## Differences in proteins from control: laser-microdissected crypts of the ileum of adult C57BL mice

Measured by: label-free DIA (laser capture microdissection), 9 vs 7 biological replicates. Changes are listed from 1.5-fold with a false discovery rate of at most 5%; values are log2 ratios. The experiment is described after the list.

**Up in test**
Alcohol dehydrogenase 1 (Adh1): +3.2, 9/9 agree; Alcohol dehydrogenase class-3 (Adh5): +2.7, 9/9 agree; Aldehyde dehydrogenase X, mitochondrial (Aldh1b1): +1.8, 9/9 agree; Enoyl-CoA delta isomerase 1, mitochondrial (Eci1): +1.7, 9/9 agree; Catalase (Cat): +1.5, 9/9 agree; Amine oxidase [flavin-containing] A (Maoa): +1.5, 9/9 agree; Amine oxidase [flavin-containing] B (Maob): +1.3, 9/9 agree; Aldehyde dehydrogenase, mitochondrial (Aldh2): +0.8, 9/9 agree.

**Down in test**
Alpha-defensin 23 (Defa23): -5.2, 8/8 agree; Alpha-defensin 29 (Defa29): -2.5, 6/6 agree; Alpha-defensin 20 (Defa20): -2.4, 6/6 agree; Alpha-defensin 22 (Defa22/Defa21): -2.2, 5/5 agree; Scavenger receptor cysteine-rich domain-containing protein DMBT1 (Dmbt1): -1.1, 9/9 agree; Beta-1,4-galactosyltransferase 5 (B4galt5): -0.7, 9/9 agree.

The two groups: alcohol-containing diet vs pair-fed control diet. Mice were fed an ethanol-containing Lieber-DeCarli liquid diet for eight weeks. Control mice were pair-fed the same volume of an isocaloric diet without alcohol. Crypts were then laser-microdissected from the ileum and compared between the two diets. Paneth cells at the crypt base secrete α-defensins that shape the gut microbiota, and alcohol dehydrogenases and aldehyde dehydrogenases oxidise ethanol to acetate.

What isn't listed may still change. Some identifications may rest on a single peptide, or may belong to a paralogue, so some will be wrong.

The proteins higher after alcohol form a coherent ethanol- and oxidative-metabolism set: alcohol dehydrogenases 1 and 5, the mitochondrial aldehyde dehydrogenases Aldh1b1 and Aldh2, and catalase. The proteins that fall are mainly Paneth-cell α-defensins.